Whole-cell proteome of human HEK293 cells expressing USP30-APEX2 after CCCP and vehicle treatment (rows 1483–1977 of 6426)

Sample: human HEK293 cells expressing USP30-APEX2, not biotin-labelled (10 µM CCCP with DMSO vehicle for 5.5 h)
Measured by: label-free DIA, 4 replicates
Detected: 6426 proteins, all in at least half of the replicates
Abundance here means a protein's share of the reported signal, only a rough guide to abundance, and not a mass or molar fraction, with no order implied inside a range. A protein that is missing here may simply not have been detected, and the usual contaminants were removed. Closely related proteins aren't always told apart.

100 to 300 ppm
ABHD14B (Putative protein-lysine deacylase ABHD14B)
AKR7A2 (Aflatoxin B1 aldehyde reductase member 2)
ALDH1B1 (Aldehyde dehydrogenase X, mitochondrial)
AP2M1 (AP-2 complex subunit mu)
AP3B1 (AP-3 complex subunit beta-1)
ARL6IP1 (ADP-ribosylation factor-like protein 6-interacting protein 1)
ATP5F1EP2 (ATP synthase subunit epsilon-like protein, mitochondrial)
BLOC1S3 (Biogenesis of lysosome-related organelles complex 1 subunit 3)
BLTP3B (Bridge-like lipid transfer protein family member 3B)
C19orf53 (Leydig cell tumor 10 kDa protein homolog)
CAPN1 (Calpain-1 catalytic subunit)
CARS1 (Cysteine--tRNA ligase, cytoplasmic)
CHMP5 (Charged multivesicular body protein 5)
COA3 (Cytochrome c oxidase assembly factor 3 homolog, mitochondrial)
COPS2 (COP9 signalosome complex subunit 2)
CORO1B (Coronin-1B)
CPOX (Oxygen-dependent coproporphyrinogen-III oxidase, mitochondrial)
CTPS2 (CTP synthase 2)
EPHA2 (Ephrin type-A receptor 2)
FLOT2 (Flotillin-2)
GPD1L (Glycerol-3-phosphate dehydrogenase 1-like protein)
HAT1 (Histone acetyltransferase type B catalytic subunit)
HEBP2 (Heme-binding protein 2)
HSPA14 (Heat shock 70 kDa protein 14)
IPO9 (Importin-9)
KPNA1 (Importin subunit alpha-5)
LIMA1 (LIM domain and actin-binding protein 1)
MAPK3 (Mitogen-activated protein kinase 3)
MAT2B (Methionine adenosyltransferase 2 subunit beta)
MPDU1 (Mannose-P-dolichol utilization defect 1 protein)
MPI (Mannose-6-phosphate isomerase)
MRPL11 (Large ribosomal subunit protein uL11m)
NAA10 (N-alpha-acetyltransferase 10)
NCLN (BOS complex subunit NCLN)
NDUFA2 (NADH dehydrogenase [ubiquinone] 1 alpha subcomplex subunit 2)
NDUFV1 (NADH dehydrogenase [ubiquinone] flavoprotein 1, mitochondrial)
NUMA1 (Nuclear mitotic apparatus protein 1)
POLDIP3 (Polymerase delta-interacting protein 3)
PRKAG1 (5'-AMP-activated protein kinase subunit gamma-1)
PRRC2A (Protein PRRC2A)
PSME2 (Proteasome activator complex subunit 2)
RAC3 (Ras-related C3 botulinum toxin substrate 3)
SCO2 (Protein SCO2 homolog, mitochondrial)
SEC24C (Protein transport protein Sec24C)
SMAP (Small acidic protein)
SNRNP40 (U5 small nuclear ribonucleoprotein 40 kDa protein)
TES (Testin)
TEX2 (Testis-expressed protein 2)
TOR1AIP2 (Torsin-1A-interacting protein 2)
UBA3 (NEDD8-activating enzyme E1 catalytic subunit)
USO1 (General vesicular transport factor p115)

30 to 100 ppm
ABCD3 (ATP-binding cassette sub-family D member 3)
ACOT13 (Acyl-coenzyme A thioesterase 13)
ADD1 (Alpha-adducin)
ADD3 (Gamma-adducin)
ADPRS (ADP-ribosylhydrolase ARH3)
AFG3L2 (Mitochondrial inner membrane m-AAA protease component AFG3L2)
AGL (Glycogen debranching enzyme)
AK6 (Adenylate kinase isoenzyme 6)
AMPD2 (AMP deaminase 2)
AP1G1 (AP-1 complex subunit gamma-1)
AP2A1 (AP-2 complex subunit alpha-1)
AP3D1 (AP-3 complex subunit delta-1)
AP3S1 (AP-3 complex subunit sigma-1)
ARL1 (ADP-ribosylation factor-like protein 1)
ARL2BP (ADP-ribosylation factor-like protein 2-binding protein)
ARPP19 (cAMP-regulated phosphoprotein 19)
AS3MT (Arsenite methyltransferase)
ASCC2 (Activating signal cointegrator 1 complex subunit 2)
ASCC3 (Activating signal cointegrator 1 complex subunit 3)
ATAD3B (ATPase family AAA domain-containing protein 3B)
ATOX1 (Copper transport protein ATOX1)
ATP6V0A1 (V-type proton ATPase 116 kDa subunit a 1)
ATP6V1G1 (V-type proton ATPase subunit G 1)
ATPAF1 (ATP synthase mitochondrial F1 complex assembly factor 1)
BCAS2 (Pre-mRNA-splicing factor SPF27)
BCAT1 (Branched-chain-amino-acid aminotransferase, cytosolic)
BCL7A (B-cell CLL/lymphoma 7 protein family member A)
BPNT1 (3'(2'),5'-bisphosphate nucleotidase 1)
BTAF1 (TATA-binding protein-associated factor 172)
BYSL (Bystin)
CADM1 (Cell adhesion molecule 1)
CARM1 (Histone-arginine methyltransferase CARM1)
CASP3 (Caspase-3)
CAST (Calpastatin)
CBR3 (Carbonyl reductase [NADPH] 3)
CCDC43 (Coiled-coil domain-containing protein 43)
CD2BP2 (CD2 antigen cytoplasmic tail-binding protein 2)
CD47 (Leukocyte surface antigen CD47)
CDC123 (Translation initiation factor eIF2 assembly protein)
CDC73 (Parafibromin)
CDCA5 (Sororin)
CDH2 (Cadherin-2)
CDK11B (Cyclin-dependent kinase 11B)
CDK2 (Cyclin-dependent kinase 2)
CENPV (Centromere protein V)
CEP43 (Centrosomal protein 43)
CEPT1 (Choline/ethanolaminephosphotransferase 1)
CETN2 (Centrin-2)
CFAP298 (Cilia- and flagella-associated protein 298)
CGGBP1 (CGG triplet repeat-binding protein 1)
CHERP (Calcium homeostasis endoplasmic reticulum protein)
CHMP2A (Charged multivesicular body protein 2a)
CHMP2B (Charged multivesicular body protein 2b)
CHTOP (Chromatin target of PRMT1 protein)
CLINT1 (Clathrin interactor 1)
CLPP (ATP-dependent Clp protease proteolytic subunit, mitochondrial)
CNOT1 (CCR4-NOT transcription complex subunit 1)
CNOT10 (CCR4-NOT transcription complex subunit 10)
CNP (2',3'-cyclic-nucleotide 3'-phosphodiesterase)
COPG2 (Coatomer subunit gamma-2)
COPS5 (COP9 signalosome complex subunit 5)
COPS7A (COP9 signalosome complex subunit 7a)
CRTAP (Cartilage-associated protein)
CRYZ (Quinone oxidoreductase)
CTBP2 (C-terminal-binding protein 2)
CTNNB1 (Catenin beta-1)
CTNNBL1 (Beta-catenin-like protein 1)
CTNND1 (Catenin delta-1)
CTSB (Cathepsin B)
CTSC (Dipeptidyl peptidase 1)
CUL2 (Cullin-2)
CUL3 (Cullin-3)
CUTC (Copper homeostasis protein cutC homolog)
CWC15 (Spliceosome-associated protein CWC15 homolog)
CYC1 (Cytochrome c1, heme protein, mitochondrial)
CYP51A1 (Lanosterol 14-alpha demethylase)
CZIB (CXXC motif containing zinc binding protein)
DBI (Acyl-CoA-binding protein)
DDB2 (DNA damage-binding protein 2)
DDRGK1 (DDRGK domain-containing protein 1)
DDX20 (Probable ATP-dependent RNA helicase DDX20)
DDX50 (ATP-dependent RNA helicase DDX50)
DDX54 (ATP-dependent RNA helicase DDX54)
DIABLO (Diablo IAP-binding mitochondrial protein)
DIAPH1 (Protein diaphanous homolog 1)
DIS3 (Exosome complex exonuclease RRP44)
DKC1 (H/ACA ribonucleoprotein complex subunit DKC1)
DNA2 (DNA replication ATP-dependent helicase/nuclease DNA2)
DNAJA3 (DnaJ homolog subfamily A member 3, mitochondrial)
DNAJC2 (DnaJ homolog subfamily C member 2)
DPCD (Protein DPCD)
DRG2 (Developmentally-regulated GTP-binding protein 2)
DUS2 (tRNA-dihydrouridine(20) synthase [NAD(P)+]-like)
DVL2 (Segment polarity protein dishevelled homolog DVL-2)
DYNLL2 (Dynein light chain 2, cytoplasmic)
ECH1 (Delta(3,5)-Delta(2,4)-dienoyl-CoA isomerase, mitochondrial)
ECHDC1 (Ethylmalonyl-CoA decarboxylase)
EHD4 (EH domain-containing protein 4)
EIF2A (Eukaryotic translation initiation factor 2A)
EIF2AK2 (Interferon-induced, double-stranded RNA-activated protein kinase)
EIF2B1 (Translation initiation factor eIF2B subunit alpha)
EIF2B4 (Translation initiation factor eIF2B subunit delta)
EIF3M (Eukaryotic translation initiation factor 3 subunit M)
EIF4E2 (Eukaryotic translation initiation factor 4E type 2)
ELAC2 (Zinc phosphodiesterase ELAC protein 2)
ENO2 (Gamma-enolase)
ENY2 (Transcription and mRNA export factor ENY2)
ERGIC3 (Endoplasmic reticulum-Golgi intermediate compartment protein 3)
ERLIN2 (Erlin-2)
EXD2 (Exonuclease 3'-5' domain-containing protein 2)
EXOC4 (Exocyst complex component 4)
EXOC7 (Exocyst complex component 7)
EXOSC10 (Exosome complex component 10)
EXOSC3 (Exosome complex component RRP40)
EXOSC5 (Exosome complex component RRP46)
FAHD1 (Oxaloacetate tautomerase FAHD1, mitochondrial)
FAM162A (Protein FAM162A)
FAM3C (Protein FAM3C)
FAM91A1 (Protein FAM91A1)
FAM98A (Protein FAM98A)
FDX1 (Adrenodoxin, mitochondrial)
FKBP8 (Peptidyl-prolyl cis-trans isomerase FKBP8)
FLAD1 (FAD synthase)
FLOT1 (Flotillin-1)
FMR1 (Fragile X messenger ribonucleoprotein 1)
FOXK1 (Forkhead box protein K1)
FXR1 (RNA-binding protein FXR1)
GABARAPL2 (Gamma-aminobutyric acid receptor-associated protein-like 2)
GALE (UDP-glucose 4-epimerase)
GAMT (Guanidinoacetate N-methyltransferase)
GAR1 (H/ACA ribonucleoprotein complex subunit 1)
GBA1 (Lysosomal acid glucosylceramidase)
GCA (Grancalcin)
GEMIN5 (Gem-associated protein 5)
GFM1 (Elongation factor G, mitochondrial)
GFPT1 (Glutamine--fructose-6-phosphate aminotransferase [isomerizing] 1)
GGCT (Gamma-glutamylcyclotransferase)
GLMN (Glomulin)
GLUL (Glutamine synthetase)
GMDS (GDP-mannose 4,6 dehydratase)
GMFB (Glia maturation factor beta)
GNAI3 (Guanine nucleotide-binding protein G(i) subunit alpha-3)
GNL1 (Guanine nucleotide-binding protein-like 1)
GPHN (Gephyrin)
GPKOW (G-patch domain and KOW motifs-containing protein)
GRWD1 (Glutamate-rich WD repeat-containing protein 1)
GSK3B (Glycogen synthase kinase-3 beta)
HCCS (Holocytochrome c-type synthase)
HDDC2 (5'-deoxynucleotidase HDDC2)
HDHD5 (Haloacid dehalogenase-like hydrolase domain-containing 5)
HEXA (Beta-hexosaminidase subunit alpha)
HIBADH (3-hydroxyisobutyrate dehydrogenase, mitochondrial)
HINT2 (Adenosine 5'-monophosphoramidase HINT2)
HMBS (Porphobilinogen deaminase)
HMGN5 (High mobility group nucleosome-binding domain-containing protein 5)
HMOX2 (Heme oxygenase 2)
HNRNPH2 (Heterogeneous nuclear ribonucleoprotein H2)
HSPB1 (Heat shock protein beta-1)
ICMT (Protein-S-isoprenylcysteine O-methyltransferase)
IDH2 (Isocitrate dehydrogenase [NADP], mitochondrial)
IFNGR2 (Interferon gamma receptor 2)
IGBP1 (Immunoglobulin-binding protein 1)
IK (Protein Red)
IKBIP (Inhibitor of nuclear factor kappa-B kinase-interacting protein)
ILVBL (2-hydroxyacyl-CoA lyase 2)
IMPA1 (Inositol monophosphatase 1)
IMPDH1 (Inosine-5'-monophosphate dehydrogenase 1)
IRGQ (Immunity-related GTPase family Q protein)
IVD (Isovaleryl-CoA dehydrogenase, mitochondrial)
KIF22 (Kinesin-like protein KIF22)
KIF2A (Kinesin-like protein KIF2A)
KIFBP (KIF-binding protein)
KLC1 (Kinesin light chain 1)
KMT2C (Histone-lysine N-methyltransferase 2C)
KNOP1 (Lysine-rich nucleolar protein 1)
KPNA3 (Importin subunit alpha-4)
KTN1 (Kinectin)
LACTB2 (Endoribonuclease LACTB2)
LAMTOR1 (Ragulator complex protein LAMTOR1)
LAS1L (Ribosomal biogenesis protein LAS1L)
LIN7A (Protein lin-7 homolog A)
LNPK (Endoplasmic reticulum junction formation protein lunapark)
LSM12 (Protein LSM12)
LSM14A (Protein LSM14 homolog A)
LUC7L (Putative RNA-binding protein Luc7-like 1)
LUZP1 (Leucine zipper protein 1)
LYAR (Cell growth-regulating nucleolar protein)
LYPLA2 (Acyl-protein thioesterase 2)
M6PR (Cation-dependent mannose-6-phosphate receptor)
MAP1LC3A (Microtubule-associated protein 1 light chain 3 alpha)
MAP1LC3B2/MAP1LC3B (Microtubule-associated protein 1 light chain 3 beta 2)
MAP2K2 (Dual specificity mitogen-activated protein kinase kinase 2)
MAP2K3 (Dual specificity mitogen-activated protein kinase kinase 3)
MAP2K6 (Dual specificity mitogen-activated protein kinase kinase 6)
MAP4K4 (Mitogen-activated protein kinase kinase kinase kinase 4)
MAPK14 (Mitogen-activated protein kinase 14)
MAPRE2 (Microtubule-associated protein RP/EB family member 2)
MCCC2 (Methylcrotonoyl-CoA carboxylase beta chain, mitochondrial)
MCMBP (Mini-chromosome maintenance complex-binding protein)
MDC1 (Mediator of DNA damage checkpoint protein 1)
MEN1 (Menin)
MEPCE (7SK snRNA methylphosphate capping enzyme)
METAP1 (Methionine aminopeptidase 1)
MFAP1 (Microfibrillar-associated protein 1)
MLEC (Malectin)
MRE11 (Double-strand break repair protein MRE11)
MRPL10 (Large ribosomal subunit protein uL10m)
MRPL17 (Large ribosomal subunit protein bL17m)
MRPL22 (Large ribosomal subunit protein uL22m)
MRPL24 (Large ribosomal subunit protein uL24m)
MRPL37 (Large ribosomal subunit protein mL37)
MRPL43 (Large ribosomal subunit protein mL43)
MRPL50 (Large ribosomal subunit protein mL50)
MRPL53 (Large ribosomal subunit protein mL53)
MRPL55 (Large ribosomal subunit protein mL55)
MRPS16 (Small ribosomal subunit protein bS16m)
MRPS17 (Small ribosomal subunit protein uS17m)
MRPS2 (Small ribosomal subunit protein uS2m)
MRPS22 (Small ribosomal subunit protein mS22)
MRPS24 (Small ribosomal subunit protein uS3m)
MRPS26 (Small ribosomal subunit protein mS26)
MRPS27 (Small ribosomal subunit protein mS27)
MRPS28 (Small ribosomal subunit protein bS1m)
MRPS31 (Small ribosomal subunit protein mS31)
MRPS34 (Small ribosomal subunit protein mS34)
MRRF (Ribosome-recycling factor, mitochondrial)
MTARC1 (Mitochondrial amidoxime-reducing component 1)
MTDH (Protein LYRIC)
MTHFD1L (Monofunctional C1-tetrahydrofolate synthase, mitochondrial)
MTPN (Myotrophin)
MVD (Diphosphomevalonate decarboxylase)
MYEF2 (Myelin expression factor 2)
NAA25 (N-alpha-acetyltransferase 25, NatB auxiliary subunit)
NADK2 (NAD kinase 2, mitochondrial)
NCAPH (Condensin complex subunit 2)
NCBP2 (Nuclear cap-binding protein subunit 2)
NCOA5 (Nuclear receptor coactivator 5)
NDUFA11 (NADH dehydrogenase [ubiquinone] 1 alpha subcomplex subunit 11)
NDUFAF3 (NADH dehydrogenase [ubiquinone] 1 alpha subcomplex assembly factor 3)
NDUFAF4 (NADH dehydrogenase [ubiquinone] 1 alpha subcomplex assembly factor 4)
NDUFB3 (NADH dehydrogenase [ubiquinone] 1 beta subcomplex subunit 3)
NDUFS4 (NADH dehydrogenase [ubiquinone] iron-sulfur protein 4, mitochondrial)
NDUFS5 (NADH dehydrogenase [ubiquinone] iron-sulfur protein 5)
NENF (Neudesin)
NFATC3 (Nuclear factor of activated T-cells, cytoplasmic 3)
NHLRC2 (NHL repeat-containing protein 2)
NIP7 (60S ribosome subunit biogenesis protein NIP7 homolog)
NIT2 (Omega-amidase NIT2)
NME4 (Nucleoside diphosphate kinase, mitochondrial)
NOMO1 (BOS complex subunit NOMO1)
NPC2 (NPC intracellular cholesterol transporter 2)
NRDC (Nardilysin)
NUCB2 (Nucleobindin-2)
NUDCD1 (NudC domain-containing protein 1)
NUDT1 (Oxidized purine nucleoside triphosphate hydrolase)
NUDT11 (Diphosphoinositol polyphosphate phosphohydrolase 3-beta)
NUP133 (Nuclear pore complex protein Nup133)
NUP54 (Nucleoporin p54)
NUP85 (Nuclear pore complex protein Nup85)
NUP88 (Nuclear pore complex protein Nup88)
OSGEP (tRNA N6-adenosine threonylcarbamoyltransferase)
P4HA1 (Prolyl 4-hydroxylase subunit alpha-1)
PAFAH1B1 (Platelet-activating factor acetylhydrolase IB subunit beta)
PAM16 (Mitochondrial import inner membrane translocase subunit TIM16)
PDCL3 (Phosducin-like protein 3)
PDLIM5 (PDZ and LIM domain protein 5)
PDXP (Chronophin)
PEF1 (Peflin)
PELP1 (Proline-, glutamic acid- and leucine-rich protein 1)
PEPD (Xaa-Pro dipeptidase)
PEX14 (Peroxisomal membrane protein PEX14)
PFDN4 (Prefoldin subunit 4)
PFKL (ATP-dependent 6-phosphofructokinase, liver type)
PLBD2 (Putative phospholipase B-like 2)
PLD3 (5'-3' exonuclease PLD3)
PLOD1 (Procollagen-lysine,2-oxoglutarate 5-dioxygenase 1)
PLOD2 (Procollagen-lysine,2-oxoglutarate 5-dioxygenase 2)
PLRG1 (Pleiotropic regulator 1)
PMPCA (Mitochondrial-processing peptidase subunit alpha)
PMVK (Phosphomevalonate kinase)
POFUT1 (GDP-fucose protein O-fucosyltransferase 1)
POGLUT3 (Protein O-glucosyltransferase 3)
POLA2 (DNA polymerase alpha subunit B)
POLDIP2 (Polymerase delta-interacting protein 2)
POLR1C (DNA-directed RNA polymerases I and III subunit RPAC1)
POLR1D (DNA-directed RNA polymerases I and III subunit RPAC2)
POLR2B (DNA-directed RNA polymerase II subunit RPB2)
POLR2C (DNA-directed RNA polymerase II subunit RPB3)
POLR2F (DNA-directed RNA polymerases I, II, and III subunit RPABC2)
POLR2L (DNA-directed RNA polymerases I, II, and III subunit RPABC5)
PPME1 (Protein phosphatase methylesterase 1)
PPP1R7 (Protein phosphatase 1 regulatory subunit 7)
PPP2R5D (Serine/threonine-protein phosphatase 2A 56 kDa regulatory subunit delta isoform)
PPP3CA (Protein phosphatase 3 catalytic subunit alpha)
PPP6C (Serine/threonine-protein phosphatase 6 catalytic subunit)
PQBP1 (Polyglutamine-binding protein 1)
PRAF2 (PRA1 family protein 2)
PRCP (Lysosomal Pro-X carboxypeptidase)
PREB (Guanine nucleotide-exchange factor SEC12)
PRIM1 (DNA primase small subunit)
PRIM2 (DNA primase large subunit)
PRKAR1A (cAMP-dependent protein kinase type I-alpha regulatory subunit)
PRKCI (Protein kinase C iota type)
PRTFDC1 (Phosphoribosyltransferase domain-containing protein 1)
PSME3IP1 (PSME3-interacting protein)
PSMG2 (Proteasome assembly chaperone 2)
PSPH (Phosphoserine phosphatase)
PTK7 (Inactive tyrosine-protein kinase 7)
PTRH2 (Peptidyl-tRNA hydrolase 2, mitochondrial)
PUM1 (Pumilio homolog 1)
PURA (Transcriptional activator protein Pur-alpha)
PWP2 (Periodic tryptophan protein 2 homolog)
PYCR1 (Pyrroline-5-carboxylate reductase 1, mitochondrial)
PYGL (Glycogen phosphorylase, liver form)
QNG1 (Queuosine 5'-phosphate N-glycosylase/hydrolase)
QTRT1 (Queuine tRNA-ribosyltransferase catalytic subunit 1)
RAB1B (Ras-related protein Rab-1B)
RABL3 (Rab-like protein 3)
RABL6 (Rab-like protein 6)
RAD21 (Double-strand-break repair protein rad21 homolog)
RANBP2 (E3 SUMO-protein ligase RanBP2)
RBBP9 (Serine hydrolase RBBP9)
RBM10 (RNA-binding protein 10)
RBM22 (Pre-mRNA-splicing factor RBM22)
RBM34 (RNA-binding protein 34)
RBM42 (RNA-binding protein 42)
RDH11 (Retinol dehydrogenase 11)
RECQL5 (ATP-dependent DNA helicase Q5)
RELA (Transcription factor p65)
RER1 (Protein RER1)
REXO2 (Oligoribonuclease, mitochondrial)
RFC4 (Replication factor C subunit 4)
RNASEH2A (Ribonuclease H2 subunit A)
RNF114 (E3 ubiquitin-protein ligase RNF114)
RNMT (mRNA cap guanine-N(7) methyltransferase)
RP2 (Protein XRP2)
RPE (Ribulose-phosphate 3-epimerase)
RPP30 (Ribonuclease P protein subunit p30)
RPRD1A (Regulation of nuclear pre-mRNA domain-containing protein 1A)
RPRD1B (Regulation of nuclear pre-mRNA domain-containing protein 1B)
RRM2 (Ribonucleoside-diphosphate reductase subunit M2)
RRP1 (Ribosomal RNA processing protein 1 homolog A)
RRP1B (Ribosomal RNA processing protein 1 homolog B)
S100A10 (Protein S100-A10)
S100A13 (Protein S100-A13)
SACS (Sacsin)
SAFB2 (Scaffold attachment factor B2)
SAMHD1 (Deoxynucleoside triphosphate triphosphohydrolase SAMHD1)
SAMM50 (Sorting and assembly machinery component 50 homolog)
SAR1B (Small COPII coat GTPase SAR1B)
SEC23IP (SEC23-interacting protein)
SEC63 (Translocation protein SEC63 homolog)
SEH1L (Nucleoporin SEH1)
SELENBP1 (Methanethiol oxidase)
SENP3 (Sentrin-specific protease 3)
SF3B4 (Splicing factor 3B subunit 4)
SLC12A2 (Solute carrier family 12 member 2)
SLC25A12 (Electrogenic aspartate/glutamate antiporter SLC25A12, mitochondrial)
SLC25A13 (Electrogenic aspartate/glutamate antiporter SLC25A13, mitochondrial)
SLC25A4 (ADP/ATP translocase 1)
SLC27A4 (Long-chain fatty acid transport protein 4)
SLC2A1 (Solute carrier family 2, facilitated glucose transporter member 1)
SLK (STE20-like serine/threonine-protein kinase)
SMAD2 (Mothers against decapentaplegic homolog 2)
SMCHD1 (Structural maintenance of chromosomes flexible hinge domain-containing protein 1)
SMNDC1 (Survival of motor neuron-related-splicing factor 30)
SNAP29 (Synaptosomal-associated protein 29)
SNW1 (SNW domain-containing protein 1)
SNX27 (Sorting nexin-27)
SNX5 (Sorting nexin-5)
SNX6 (Sorting nexin-6)
SPCS2 (Signal peptidase complex subunit 2)
SRC (Proto-oncogene tyrosine-protein kinase Src)
SREK1 (Splicing regulatory glutamine/lysine-rich protein 1)
STAG2 (Cohesin subunit SA-2)
STAU1 (Double-stranded RNA-binding protein Staufen homolog 1)
STK26 (Serine/threonine-protein kinase 26)
STK4 (Serine/threonine-protein kinase 4)
STT3B (Dolichyl-diphosphooligosaccharide--protein glycosyltransferase subunit STT3B)
STX12 (Syntaxin-12)
SUCLG2 (Succinate--CoA ligase [GDP-forming] subunit beta, mitochondrial)
SUGP2 (SURP and G-patch domain-containing protein 2)
SUPT4H1 (Transcription elongation factor SPT4)
SYMPK (Symplekin)
SYPL1 (Synaptophysin-like protein 1)
TBC1D15 (TBC1 domain family member 15)
TBL3 (Transducin beta-like protein 3)
TBRG4 (FAST kinase domain-containing protein 4)
TELO2 (Telomere length regulation protein TEL2 homolog)
TEX30 (Testis-expressed protein 30)
THOC3 (THO complex subunit 3)
THOC6 (THO complex subunit 6)
THOC7 (THO complex subunit 7)
THOP1 (Thimet oligopeptidase)
TIA1 (Cytotoxic granule associated RNA binding protein TIA1)
TIGAR (Fructose-2,6-bisphosphatase TIGAR)
TIMM50 (Mitochondrial import inner membrane translocase subunit TIM50)
TMED7 (Transmembrane emp24 domain-containing protein 7)
TMEM205 (Transmembrane protein 205)
TMEM256 (Transmembrane protein 256)
TMOD3 (Tropomodulin-3)
TMX2 (Thioredoxin-related transmembrane protein 2)
TMX3 (Protein disulfide-isomerase TMX3)
TNPO2 (Transportin-2)
TOP2B (DNA topoisomerase 2-beta)
TP53 (Cellular tumor antigen p53)
TPD52 (Tumor protein D52)
TPP1 (Tripeptidyl-peptidase 1)
TPP2 (Tripeptidyl-peptidase 2)
TRAPPC3 (Trafficking protein particle complex subunit 3)
TRIM11 (E3 ubiquitin-protein ligase TRIM11)
TRIM25 (E3 ubiquitin/ISG15 ligase TRIM25)
TRMT10C (tRNA methyltransferase 10 homolog C)
TRMT6 (tRNA (adenine(58)-N(1))-methyltransferase non-catalytic subunit TRM6)
TRNT1 (CCA tRNA nucleotidyltransferase 1, mitochondrial)
TST (Thiosulfate sulfurtransferase)
TUBB3 (Tubulin beta-3 chain)
UAP1 (UDP-N-acetylhexosamine pyrophosphorylase)
UBE2D1 (Ubiquitin-conjugating enzyme E2 D1)
UBL4A (Ubiquitin-like protein 4A)
UBTF (Nucleolar transcription factor 1)
UCHL3 (Ubiquitin carboxyl-terminal hydrolase isozyme L3)
UFL1 (E3 UFM1-protein ligase 1)
UGDH (UDP-glucose 6-dehydrogenase)
UGGT1 (UDP-glucose:glycoprotein glucosyltransferase 1)
UMPS (Uridine 5'-monophosphate synthase)
UNC119B (Protein unc-119 homolog B)
UNC45A (Protein unc-45 homolog A)
UQCRB (Cytochrome b-c1 complex subunit 7)
USP11 (Ubiquitin carboxyl-terminal hydrolase 11)
VAMP3 (Vesicle-associated membrane protein 3)
WASF2 (Actin-binding protein WASF2)
WBP2 (WW domain-binding protein 2)
XPO7 (Exportin-7)
XRCC1 (DNA repair protein XRCC1)
YARS2 (Tyrosine--tRNA ligase, mitochondrial)
YKT6 (Synaptobrevin homolog YKT6)
ZC3H11A (Zinc finger CCCH domain-containing protein 11A)
ZC3H18 (Zinc finger CCCH domain-containing protein 18)
ZCCHC3 (Zinc finger CCHC domain-containing protein 3)
ZFYVE16 (Zinc finger FYVE domain-containing protein 16)
ZNF324 (Zinc finger protein 324A)
ZNF326 (DBIRD complex subunit ZNF326)
ZNF598 (E3 ubiquitin-protein ligase ZNF598)